Hex2Cer 18:2;O2/16:0

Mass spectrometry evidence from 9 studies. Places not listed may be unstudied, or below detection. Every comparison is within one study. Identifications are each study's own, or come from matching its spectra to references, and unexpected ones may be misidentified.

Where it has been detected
* blood plasma (Homo sapiens): 2 studies
* subcutaneous adipose tissue (Homo sapiens): 1 study
* visceral adipose tissue (Homo sapiens): 1 study
* aortic valve (Homo sapiens): 1 study
* MIA PaCa-2 cells (Homo sapiens): 1 study
* blood (Homo sapiens): 1 study
* HT-1080 cells (Homo sapiens): 1 study
* kidney (Mus musculus): 1 study
* blood plasma (Mus musculus): 1 study

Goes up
* tricuspid aortic valve tissue from female patients with fibro-calcific aortic valve disease; fibrotic vs mildly diseased section: 6.5-fold (n=6)
* tricuspid aortic valve tissue from female patients with fibro-calcific aortic valve disease; calcific vs mildly diseased section: 8.7-fold (n=6)
* tricuspid aortic valve tissue from male patients with fibro-calcific aortic valve disease; calcific vs mildly diseased section: 2.5-fold (n=8)
* bicuspid aortic valve tissue from male patients with fibro-calcific aortic valve disease; calcific vs mildly diseased section: 4-fold (n=4)

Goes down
* ventricles of approximately 20-week-old male FVB/N mice; caPI3K transgene (heterozygous) vs non-transgenic, males: 2.5-fold (n=9)